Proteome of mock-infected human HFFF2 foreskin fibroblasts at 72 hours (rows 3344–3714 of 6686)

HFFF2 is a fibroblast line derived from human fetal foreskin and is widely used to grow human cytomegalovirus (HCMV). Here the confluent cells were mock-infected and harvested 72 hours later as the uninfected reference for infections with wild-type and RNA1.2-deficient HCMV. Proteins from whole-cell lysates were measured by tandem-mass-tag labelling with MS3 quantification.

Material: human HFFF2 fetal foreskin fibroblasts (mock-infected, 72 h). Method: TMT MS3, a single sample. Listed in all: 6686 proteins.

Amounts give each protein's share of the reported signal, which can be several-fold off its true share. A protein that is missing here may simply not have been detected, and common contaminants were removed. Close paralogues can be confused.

gene	accession	protein name	abundance (ppm)
DENND4A	Q7Z401	C-myc promoter-binding protein	58
UPP1	Q16831	Uridine phosphorylase 1	58
NDUFA3	O95167	NADH dehydrogenase [ubiquinone] 1 alpha subcomplex subunit 3	58
PSD3	Q9NYI0	PH and SEC7 domain-containing protein 3	58
PPIL4	Q8WUA2	Peptidyl-prolyl cis-trans isomerase-like 4	58
DYSF	O75923	Dysferlin	58
RNF14	Q9UBS8	E3 ubiquitin-protein ligase RNF14	58
MRPL30	Q8TCC3	Large ribosomal subunit protein uL30m	58
TOLLIP	Q9H0E2	Toll-interacting protein	58
CDCP1	Q9H5V8	CUB domain-containing protein 1	58
BCS1L	Q9Y276	Mitochondrial chaperone BCS1	58
ABCD1	P33897	ATP-binding cassette sub-family D member 1	58
HTATIP2	Q9BUP3	Protein HTATIP2	57
NOL7	Q9UMY1	U3 small nucleolar RNA-associated protein NOL7	57
METTL26	Q96S19	Methyltransferase-like 26	57
AS3MT	Q9HBK9	Arsenite methyltransferase	57
ARSB	P15848	Arylsulfatase B	57
MTHFS	P49914	5-formyltetrahydrofolate cyclo-ligase	57
MYD88	Q99836	Myeloid differentiation primary response protein MyD88	57
NCDN	Q9UBB6	Neurochondrin	57
SYNJ2	O15056	Synaptojanin-2	57
FNTA	P49354	Protein farnesyltransferase/geranylgeranyltransferase type-1 subunit alpha	57
GOLGA1	Q92805	Golgin subfamily A member 1	57
POLR2E	P19388	DNA-directed RNA polymerases I, II, and III subunit RPABC1	57
TPPP2	P59282	Tubulin polymerization-promoting protein family member 2	57
ARMC10	Q8N2F6	Armadillo repeat-containing protein 10	57
AKT1S1	Q96B36	Proline-rich AKT1 substrate 1	57
NCBP3	Q53F19	Nuclear cap-binding protein subunit 3	57
AMPD3	Q01432	AMP deaminase 3	57
ANKRD50	Q9ULJ7	Ankyrin repeat domain-containing protein 50	57
TKFC	Q3LXA3	Triokinase/FMN cyclase	57
MOCS3	O95396	Adenylyltransferase and sulfurtransferase MOCS3	57
MRPL44	Q9H9J2	Large ribosomal subunit protein mL44	57
ATR	Q13535	Serine/threonine-protein kinase ATR	57
CHLSN	Q9BRJ6	Protein cholesin	57
SUGP2	Q8IX01	SURP and G-patch domain-containing protein 2	57
KIF3A	Q9Y496	Kinesin-like protein KIF3A	57
RBM7	Q9Y580	RNA-binding protein 7	57
YTHDF1	Q9BYJ9	YTH domain-containing family protein 1	57
MED12	Q93074	Mediator of RNA polymerase II transcription subunit 12	57
FAM3A	P98173	Protein FAM3A	57
IDI1	Q13907	Isopentenyl-diphosphate Delta-isomerase 1	57
FASTKD5	Q7L8L6	FAST kinase domain-containing protein 5, mitochondrial	57
NDUFA4	O00483	Cytochrome c oxidase subunit NDUFA4	57
RPP30	P78346	Ribonuclease P protein subunit p30	56
SH3RF1	Q7Z6J0	E3 ubiquitin-protein ligase SH3RF1	56
COMMD5	Q9GZQ3	COMM domain-containing protein 5	56
PLXND1	Q9Y4D7	Plexin-D1	56
SLC35B2	Q8TB61	Adenosine 3'-phospho 5'-phosphosulfate transporter 1	56
LIMD1	Q9UGP4	LIM domain-containing protein 1	56
POLDIP2	Q9Y2S7	Polymerase delta-interacting protein 2	56
PRPSAP1	Q14558	Phosphoribosyl pyrophosphate synthase-associated protein 1	56
CCDC43	Q96MW1	Coiled-coil domain-containing protein 43	56
ATG2B	Q96BY7	Autophagy-related protein 2 homolog B	56
AARS2	Q5JTZ9	Alanine--tRNA ligase, mitochondrial	56
RBM15B	Q8NDT2	Putative RNA-binding protein 15B	56
WDR45	Q9Y484	WD repeat domain phosphoinositide-interacting protein 4	56
SCCPDH	Q8NBX0	Saccharopine dehydrogenase-like oxidoreductase	56
RAB23	Q9ULC3	Ras-related protein Rab-23	56
DENND3	A2RUS2	DENN domain-containing protein 3	56
STX8	Q9UNK0	Syntaxin-8	56
POLR3A	O14802	DNA-directed RNA polymerase III subunit RPC1	56
UBE2F	Q969M7	NEDD8-conjugating enzyme UBE2F	56
TRIM32	Q13049	E3 ubiquitin-protein ligase TRIM32	56
HOOK2	Q96ED9	Protein Hook homolog 2	56
DCAF7	P61962	DDB1- and CUL4-associated factor 7	56
TAPBP	O15533	Tapasin	56
ACOT8	O14734	Acyl-coenzyme A thioesterase 8	56
ENOPH1	Q9UHY7	Enolase-phosphatase E1	56
MED15	Q96RN5	Mediator of RNA polymerase II transcription subunit 15	56
ACADS	P16219	Short-chain specific acyl-CoA dehydrogenase, mitochondrial	56
EMC3	Q9P0I2	ER membrane protein complex subunit 3	56
RB1	P06400	Retinoblastoma-associated protein	56
PHIP	Q8WWQ0	PH-interacting protein	56
ARL8B	Q9NVJ2	ADP-ribosylation factor-like protein 8B	56
ASCC2	Q9H1I8	Activating signal cointegrator 1 complex subunit 2	56
FER	P16591	Tyrosine-protein kinase Fer	56
GALK2	Q01415	N-acetylgalactosamine kinase	56
PRKD1	Q15139	Serine/threonine-protein kinase D1	56
TACC2	O95359	Transforming acidic coiled-coil-containing protein 2	56
C1QBP	Q07021	Complement component 1 Q subcomponent-binding protein, mitochondrial	55
MYO10	Q9HD67	Unconventional myosin-X	55
C1S	P09871	Complement C1s subcomponent	55
BECN1	Q14457	Beclin-1	55
DNAJC16	Q9Y2G8	DnaJ homolog subfamily C member 16	55
ARFIP2	P53365	Arfaptin-2	55
TRAPPC12	Q8WVT3	Trafficking protein particle complex subunit 12	55
SLC17A5	Q9NRA2	Sialin	55
DENND10P1	Q6NSW5	Putative DENN domain-containing protein 10 B	55
CHMP7	Q8WUX9	Charged multivesicular body protein 7	55
PTP4A2	Q12974	Protein tyrosine phosphatase type IVA 2	55
PIR	O00625	Pirin	55
NIT1	Q86X76	Deaminated glutathione amidase	55
ZC3HAV1L	Q96H79	Zinc finger CCCH-type antiviral protein 1-like	55
OTUD7B	Q6GQQ9	OTU domain-containing protein 7B	55
ACP1	P24666	Low molecular weight phosphotyrosine protein phosphatase	55
DIP2A	Q14689	Disco-interacting protein 2 homolog A	55
LRCH3	Q96II8	DISP complex protein LRCH3	55
OGFR	Q9NZT2	Opioid growth factor receptor	55
MPST	P25325	3-mercaptopyruvate sulfurtransferase	55
TTPAL	Q9BTX7	Alpha-tocopherol transfer protein-like	55
QDPR	P09417	Dihydropteridine reductase	55
FUT8	Q9BYC5	Alpha-(1,6)-fucosyltransferase	55
ATG9A	Q7Z3C6	Autophagy-related protein 9A	55
R3HDM4	Q96D70	R3H domain-containing protein 4	55
ALDH16A1	Q8IZ83	Aldehyde dehydrogenase family 16 member A1	55
GABARAP	O95166	Gamma-aminobutyric acid receptor-associated protein	55
TOX4	O94842	TOX high mobility group box family member 4	55
MIF4GD	A9UHW6	MIF4G domain-containing protein	55
TRIM27	P14373	Zinc finger protein RFP	55
RAB9A	P51151	Ras-related protein Rab-9A	55
COL4A2	P08572	Collagen alpha-2(IV) chain	55
PIK3R2	O00459	Phosphatidylinositol 3-kinase regulatory subunit beta	54
NSA2	O95478	Ribosome biogenesis protein NSA2 homolog	54
CWC15	Q9P013	Spliceosome-associated protein CWC15 homolog	54
COPZ2	Q9P299	Coatomer subunit zeta-2	54
NFAT5	O94916	Nuclear factor of activated T-cells 5	54
TP53BP2	Q13625	Apoptosis-stimulating of p53 protein 2	54
GNA12	Q03113	Guanine nucleotide-binding protein subunit alpha-12	54
SH3BP1	Q9Y3L3	SH3 domain-binding protein 1	54
ABCC4	O15439	ATP-binding cassette sub-family C member 4	54
WWC2	Q6AWC2	Protein WWC2	54
ISG15	P05161	Ubiquitin-like protein ISG15	54
RABGGTB	P53611	Geranylgeranyl transferase type-2 subunit beta	54
SMARCD3	Q6STE5	SWI/SNF-related matrix-associated actin-dependent regulator of chromatin subfamily D member 3	54
TWSG1	Q9GZX9	Twisted gastrulation protein homolog 1	54
ZMYM3	Q14202	Zinc finger MYM-type protein 3	54
VPS8	Q8N3P4	Vacuolar protein sorting-associated protein 8 homolog	54
MFAP1	P55081	Microfibrillar-associated protein 1	54
TRMT1L	Q7Z2T5	tRNA (guanine(27)-N(2))-dimethyltransferase	54
CBL	P22681	E3 ubiquitin-protein ligase CBL	54
NOL10	Q9BSC4	Nucleolar protein 10	54
UFM1	P61960	Ubiquitin-fold modifier 1	54
PRELID1	Q9Y255	PRELI domain-containing protein 1, mitochondrial	54
CHMP3	Q9Y3E7	Charged multivesicular body protein 3	54
TBC1D24	Q9ULP9	TBC1 domain family member 24	54
APPBP2	Q92624	Amyloid protein-binding protein 2	54
EVI5	O60447	Ecotropic viral integration site 5 protein homolog	54
WIPI2	Q9Y4P8	WD repeat domain phosphoinositide-interacting protein 2	54
MTMR12	Q9C0I1	Myotubularin-related protein 12	54
COG6	Q9Y2V7	Conserved oligomeric Golgi complex subunit 6	54
POM121C	A8CG34	Nuclear envelope pore membrane protein POM 121C	54
PLCB4	Q15147	1-phosphatidylinositol 4,5-bisphosphate phosphodiesterase beta-4	54
ARMC1	Q9NVT9	Armadillo repeat-containing protein 1	54
DCP1B	Q8IZD4	mRNA-decapping enzyme 1B	54
SEPTIN5	Q99719	Septin-5	54
PSMB4	P28070	Proteasome subunit beta type-4	54
TARS3	A2RTX5	Threonine--tRNA ligase 2, cytoplasmic	54
PRKRIP1	Q9H875	PRKR-interacting protein 1	54
IVNS1ABP	Q9Y6Y0	Influenza virus NS1A-binding protein	54
SYTL2	Q9HCH5	Synaptotagmin-like protein 2	54
VPS26B	Q4G0F5	Vacuolar protein sorting-associated protein 26B	54
PSMB10	P40306	Proteasome subunit beta type-10	54
WDR36	Q8NI36	WD repeat-containing protein 36	54
POLR2J	P52435	DNA-directed RNA polymerase II subunit RPB11-a	54
FBXO30	Q8TB52	F-box only protein 30	54
WDR6	Q9NNW5	tRNA (34-2'-O)-methyltransferase regulator WDR6	54
NAB2	Q15742	NGFI-A-binding protein 2	53
POLR1E	Q9GZS1	DNA-directed RNA polymerase I subunit RPA49	53
WDR75	Q8IWA0	WD repeat-containing protein 75	53
POLB	P06746	DNA polymerase beta	53
CCDC137	Q6PK04	Coiled-coil domain-containing protein 137	53
SMARCD2	Q92925	SWI/SNF-related matrix-associated actin-dependent regulator of chromatin subfamily D member 2	53
MAPK7	Q13164	Mitogen-activated protein kinase 7	53
JPH2	Q9BR39	Junctophilin-2	53
COPZ1	P61923	Coatomer subunit zeta-1	53
THUMPD3	Q9BV44	tRNA (guanine(6)-N(2))-methyltransferase THUMP3	53
HSPA14	Q0VDF9	Heat shock 70 kDa protein 14	53
IRF3	Q14653	Interferon regulatory factor 3	53
BRAP	Q7Z569	BRCA1-associated protein	53
ATN1	P54259	Atrophin-1	53
MAN1A2	O60476	Mannosyl-oligosaccharide 1,2-alpha-mannosidase IB	53
CEP97	Q8IW35	Centrosomal protein of 97 kDa	53
USE1	Q9NZ43	Vesicle transport protein USE1	53
NDUFB9	Q9Y6M9	NADH dehydrogenase [ubiquinone] 1 beta subcomplex subunit 9	53
MRPS16	Q9Y3D3	Small ribosomal subunit protein bS16m	53
COX6B1	P14854	Cytochrome c oxidase subunit 6B1	53
IPO11	Q9UI26	Importin-11	53
MAGT1	Q9H0U3	Dolichyl-diphosphooligosaccharide--protein glycosyltransferase subunit MAGT1	53
EIF2B2	P49770	Translation initiation factor eIF2B subunit beta	53
CMTM3	Q96MX0	CKLF-like MARVEL transmembrane domain-containing protein 3	52
UBAP2	Q5T6F2	Ubiquitin-associated protein 2	52
RIF1	Q5UIP0	Telomere-associated protein RIF1	52
SAMD4A	Q9UPU9	Protein Smaug homolog 1	52
TIMP2	P16035	Metalloproteinase inhibitor 2	52
NSMCE3	Q96MG7	Non-structural maintenance of chromosomes element 3 homolog	52
PAAF1	Q9BRP4	Proteasomal ATPase-associated factor 1	52
NUP85	Q9BW27	Nuclear pore complex protein Nup85	52
RER1	O15258	Protein RER1	52
MPDU1	O75352	Mannose-P-dolichol utilization defect 1 protein	52
EARS2	Q5JPH6	Nondiscriminating glutamyl-tRNA synthetase EARS2, mitochondrial	52
ZFYVE21	Q9BQ24	Zinc finger FYVE domain-containing protein 21	52
SIRPA	P78324	Tyrosine-protein phosphatase non-receptor type substrate 1	52
LAMTOR2	Q9Y2Q5	Ragulator complex protein LAMTOR2	52
SBNO1	A3KN83	Protein strawberry notch homolog 1	52
TTC13	Q8NBP0	Tetratricopeptide repeat protein 13	52
NDUFA13	Q9P0J0	NADH dehydrogenase [ubiquinone] 1 alpha subcomplex subunit 13	52
TRMT6	Q9UJA5	tRNA (adenine(58)-N(1))-methyltransferase non-catalytic subunit TRM6	52
FAM50A	Q14320	Protein FAM50A	52
GPX7	Q96SL4	Glutathione peroxidase 7	52
MEPCE	Q7L2J0	7SK snRNA methylphosphate capping enzyme	52
FNBP4	Q8N3X1	Formin-binding protein 4	52
CACTIN	Q8WUQ7	Splicing factor Cactin	52
BMI1	P35226	Polycomb complex protein BMI-1	52
UBQLN4	Q9NRR5	Ubiquilin-4	52
CCDC134	Q9H6E4	Coiled-coil domain-containing protein 134	52
DDHD1	Q8NEL9	Phospholipase DDHD1	52
DR1	Q01658	Protein Dr1	52
TIMM9	Q9Y5J7	Mitochondrial import inner membrane translocase subunit Tim9	52
KMT2A	Q03164	Histone-lysine N-methyltransferase 2A	52
CEP131	Q9UPN4	Centrosomal protein of 131 kDa	52
SURF1	Q15526	Surfeit locus protein 1	52
QTRT1	Q9BXR0	Queuine tRNA-ribosyltransferase catalytic subunit 1	52
TRIM3	O75382	Tripartite motif-containing protein 3	52
DDRGK1	Q96HY6	DDRGK domain-containing protein 1	52
RIOK1	Q9BRS2	Serine/threonine-protein kinase RIO1	52
VRK2	Q86Y07	Serine/threonine-protein kinase VRK2	52
BICC1	Q9H694	Protein bicaudal C homolog 1	52
AKAP17A	Q02040	A-kinase anchor protein 17A	52
DCP1A	Q9NPI6	mRNA-decapping enzyme 1A	52
GOSR1	O95249	Golgi SNAP receptor complex member 1	52
VRK1	Q99986	Serine/threonine-protein kinase VRK1	52
DNAJC21	Q5F1R6	DnaJ homolog subfamily C member 21	52
MRPS35	P82673	Small ribosomal subunit protein mS35	51
ACP2	P11117	Lysosomal acid phosphatase	51
CPOX	P36551	Oxygen-dependent coproporphyrinogen-III oxidase, mitochondrial	51
STRN4	Q9NRL3	Striatin-4	51
ATG5	Q9H1Y0	Autophagy protein 5	51
AAGAB	Q6PD74	Alpha- and gamma-adaptin-binding protein p34	51
ZC3H13	Q5T200	Zinc finger CCCH domain-containing protein 13	51
NSMAF	Q92636	Protein FAN	51
DCN	P07585	Decorin	51
DUSP12	Q9UNI6	Dual specificity protein phosphatase 12	51
IFI35	P80217	Interferon-induced 35 kDa protein	51
CHST14	Q8NCH0	Carbohydrate sulfotransferase 14	51
NDUFS4	O43181	NADH dehydrogenase [ubiquinone] iron-sulfur protein 4, mitochondrial	51
MPI	P34949	Mannose-6-phosphate isomerase	51
RABIF	P47224	Guanine nucleotide exchange factor MSS4	51
TRIM22	Q8IYM9	E3 ubiquitin-protein ligase TRIM22	51
TRIM16	O95361	Tripartite motif-containing protein 16	51
ASMTL	O95671	Probable bifunctional dTTP/UTP pyrophosphatase/methyltransferase protein	51
ATP1B1	P05026	Sodium/potassium-transporting ATPase subunit beta-1	51
NCBP1	Q09161	Nuclear cap-binding protein subunit 1	51
MORF4L1	Q9UBU8	Mortality factor 4-like protein 1	51
SLC30A1	Q9Y6M5	Proton-coupled zinc antiporter SLC30A1	51
ABHD14B	Q96IU4	Putative protein-lysine deacylase ABHD14B	51
STBD1	O95210	Starch-binding domain-containing protein 1	51
GPKOW	Q92917	G-patch domain and KOW motifs-containing protein	51
RCC1	P18754	Regulator of chromosome condensation	51
ACSS2	Q9NR19	Acetyl-coenzyme A synthetase, cytoplasmic	51
TMEM237	Q96Q45	Transmembrane protein 237	51
KTI12	Q96EK9	Protein KTI12 homolog	51
MGLL	Q99685	Monoglyceride lipase	51
AP3M2	P53677	AP-3 complex subunit mu-2	51
NBN	O60934	Nibrin	51
WDR12	Q9GZL7	Ribosome biogenesis protein WDR12	50
LRRC8D	Q7L1W4	Volume-regulated anion channel subunit LRRC8D	50
CORO2B	Q9UQ03	Coronin-2B	50
MRPL4	Q9BYD3	Large ribosomal subunit protein uL4m	50
CUL7	Q14999	Cullin-7	50
SMARCD1	Q96GM5	SWI/SNF-related matrix-associated actin-dependent regulator of chromatin subfamily D member 1	50
TUFT1	Q9NNX1	Tuftelin	50
LEO1	Q8WVC0	RNA polymerase-associated protein LEO1	50
TUBGCP4	Q9UGJ1	Gamma-tubulin complex component 4	50
C12orf57	Q99622	Protein C10	50
DRAP1	Q14919	Dr1-associated corepressor	50
NT5C3A	Q9H0P0	Cytosolic 5'-nucleotidase 3A	50
MCUB	Q9NWR8	Calcium uniporter regulatory subunit MCUb, mitochondrial	50
E2F4	Q16254	Transcription factor E2F4	50
DUT	P33316	Deoxyuridine 5'-triphosphate nucleotidohydrolase, mitochondrial	50
RPL22L1	Q6P5R6	Ribosomal protein eL22-like	50
INTS3	Q68E01	Integrator complex subunit 3	50
SLC12A2	P55011	Solute carrier family 12 member 2	50
BAZ1A	Q9NRL2	Bromodomain adjacent to zinc finger domain protein 1A	50
COL7A1	Q02388	Collagen alpha-1(VII) chain	50
LARP6	Q9BRS8	La-related protein 6	50
STIM2	Q9P246	Stromal interaction molecule 2	50
INSR	P06213	Insulin receptor	50
NDC1	Q9BTX1	Nucleoporin NDC1	50
ASH2L	Q9UBL3	Set1/Ash2 histone methyltransferase complex subunit ASH2	50
LMF2	Q9BU23	Lipase maturation factor 2	50
MXRA7	P84157	Matrix-remodeling-associated protein 7	50
AGO4	Q9HCK5	Protein argonaute-4	50
CANT1	Q8WVQ1	Soluble calcium-activated nucleotidase 1	50
ECM1	Q16610	Extracellular matrix protein 1	49
CNPY4	Q8N129	Protein canopy homolog 4	49
ARID1B	Q8NFD5	AT-rich interactive domain-containing protein 1B	49
DPCD	Q9BVM2	Protein DPCD	49
USP25	Q9UHP3	Ubiquitin carboxyl-terminal hydrolase 25	49
ACBD5	Q5T8D3	Acyl-CoA-binding domain-containing protein 5	49
THOC3	Q96J01	THO complex subunit 3	49
MTCL2	O94964	Microtubule cross-linking factor 2	49
SDCBP	O00560	Syntenin-1	49
TMCO1	Q9UM00	Calcium load-activated calcium channel	49
CHM	P24386	Rab proteins geranylgeranyltransferase component A 1	49
GPS2	Q13227	G protein pathway suppressor 2	49
THOC6	Q86W42	THO complex subunit 6	49
ABCB7	O75027	Iron-sulfur clusters transporter ABCB7, mitochondrial	49
NMRAL1	Q9HBL8	NmrA-like family domain-containing protein 1	49
SGCE	O43556	Epsilon-sarcoglycan	49
RBM42	Q9BTD8	RNA-binding protein 42	49
RPS6KA4	O75676	Ribosomal protein S6 kinase alpha-4	49
MYCBP	Q99417	c-Myc-binding protein	49
EMC4	Q5J8M3	ER membrane protein complex subunit 4	49
SCAF1	Q9H7N4	Splicing factor, arginine/serine-rich 19	49
MICAL2	O94851	[F-actin]-monooxygenase MICAL2	49
NOL11	Q9H8H0	Nucleolar protein 11	49
HNMT	P50135	Histamine N-methyltransferase	49
ZNF609	O15014	Zinc finger protein 609	49
MTMR10	Q9NXD2	Myotubularin-related protein 10	49
TIMM50	Q3ZCQ8	Mitochondrial import inner membrane translocase subunit TIM50	49
THOC5	Q13769	THO complex subunit 5	49
SURF4	O15260	Surfeit locus protein 4	49
ZCCHC8	Q6NZY4	Zinc finger CCHC domain-containing protein 8	49
CST3	P01034	Cystatin-C	49
COL8A1	P27658	Collagen alpha-1(VIII) chain	49
TIMM10	P62072	Mitochondrial import inner membrane translocase subunit Tim10	49
GLYR1	Q49A26	Cytokine-like nuclear factor N-PAC	49
KIDINS220	Q9ULH0	Kinase D-interacting substrate of 220 kDa	49
MMP2	P08253	72 kDa type IV collagenase	49
CHD8	Q9HCK8	Chromodomain-helicase-DNA-binding protein 8	49
LAMTOR5	O43504	Ragulator complex protein LAMTOR5	49
MROH1	Q8NDA8	Maestro heat-like repeat-containing protein family member 1	49
TRAPPC9	Q96Q05	Trafficking protein particle complex subunit 9	49
SRGAP1	Q7Z6B7	SLIT-ROBO Rho GTPase-activating protein 1	49
INTS14	Q96SY0	Integrator complex subunit 14	49
MDP1	Q86V88	Magnesium-dependent phosphatase 1	49
KIAA1191	Q96A73	Putative monooxygenase p33MONOX	49
SLC4A1AP	Q9BWU0	Kanadaptin	48
GALNT1	Q10472	Polypeptide N-acetylgalactosaminyltransferase 1	48
IGFBP2	P18065	Insulin-like growth factor-binding protein 2	48
PELO	Q9BRX2	Protein pelota homolog	48
DDX47	Q9H0S4	Probable ATP-dependent RNA helicase DDX47	48
MECR	Q9BV79	Enoyl-[acyl-carrier-protein] reductase, mitochondrial	48
MTMR1	Q13613	Phosphatidylinositol-3-phosphate phosphatase MTMR1	48
PPP2R5B	Q15173	Serine/threonine-protein phosphatase 2A 56 kDa regulatory subunit beta isoform	48
RBM26	Q5T8P6	RNA-binding protein 26	48
SCARB1	Q8WTV0	Scavenger receptor class B member 1	48
BNIP2	Q12982	BCL2/adenovirus E1B 19 kDa protein-interacting protein 2	48
OPLAH	O14841	5-oxoprolinase	48
DIPK2A	Q8NDZ4	Divergent protein kinase domain 2A	48
GATAD2A	Q86YP4	Transcriptional repressor p66-alpha	48
PNISR	Q8TF01	Arginine/serine-rich protein PNISR	48
DNAJB12	Q9NXW2	DnaJ homolog subfamily B member 12	48
TASOR	Q9UK61	Protein TASOR	48
SCO1	O75880	Protein SCO1 homolog, mitochondrial	48
AP4E1	Q9UPM8	AP-4 complex subunit epsilon-1	48
CEP43	O95684	Centrosomal protein 43	48
PHKB	Q93100	Phosphorylase b kinase regulatory subunit beta	48
DPYD	Q12882	Dihydropyrimidine dehydrogenase [NADP(+)]	48
MIOS	Q9NXC5	GATOR2 complex protein MIOS	48
STXBP2	Q15833	Syntaxin-binding protein 2	48
PHKG2	P15735	Phosphorylase b kinase gamma catalytic chain, liver/testis isoform	48
NAGLU	P54802	Alpha-N-acetylglucosaminidase	48
UPF3A	Q9H1J1	Regulator of nonsense transcripts 3A	48
GTF2E1	P29083	General transcription factor IIE subunit 1	48
UQCC2	Q9BRT2	Ubiquinol-cytochrome c reductase complex assembly factor 2	48
LIN7C	Q9NUP9	Protein lin-7 homolog C	48
GFM2	Q969S9	Ribosome-releasing factor 2, mitochondrial	48
HIVEP2	P31629	Transcription factor HIVEP2	48
RTCA	O00442	RNA 3'-terminal phosphate cyclase	48
ZMYM4	Q5VZL5	Zinc finger MYM-type protein 4	48
ALG2	Q9H553	Alpha-1,3/1,6-mannosyltransferase ALG2	48
GATB	O75879	Glutamyl-tRNA(Gln) amidotransferase subunit B, mitochondrial	48
PRSS12	P56730	Neurotrypsin	48
FAM107B	Q9H098	Protein FAM107B	48
DTNBP1	Q96EV8	Dysbindin	48
IFT74	Q96LB3	Intraflagellar transport protein 74 homolog	48
RNASEH2A	O75792	Ribonuclease H2 subunit A	48
PABPC4L	P0CB38	Polyadenylate-binding protein 4-like	48
SHPK	Q9UHJ6	Sedoheptulokinase	48